**Conserved in the Plant Lineage___(1 of 1) PTHR13343//PTHR13343:SF16 - CREG1 PROTEIN // SUBFAMILY NOT NAMED (CPL8), Chlamydomonas reinhardtii [CHLRE_12g520200v5]**

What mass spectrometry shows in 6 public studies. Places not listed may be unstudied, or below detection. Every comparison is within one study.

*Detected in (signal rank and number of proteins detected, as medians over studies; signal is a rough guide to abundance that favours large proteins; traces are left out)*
cultured cells: no. 1300 of 2400 (6 studies, 780 to 2000)

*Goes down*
high light for 24 h vs normal light, in Chlamydomonas reinhardtii cells grown photoautotrophically in TP medium (strains CC-124, CC-125 and CC-4375 IFT46::YFP): 1.9-fold (n=12)

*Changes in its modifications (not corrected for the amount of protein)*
S366 phosphorylation (CHLRE_12g520200v5): high light for 24 h vs normal light, in Chlamydomonas reinhardtii cells grown photoautotrophically in TP medium (strains CC-124, CC-125 and CC-4375 IFT46::YFP): 2.4-fold lower (n=12)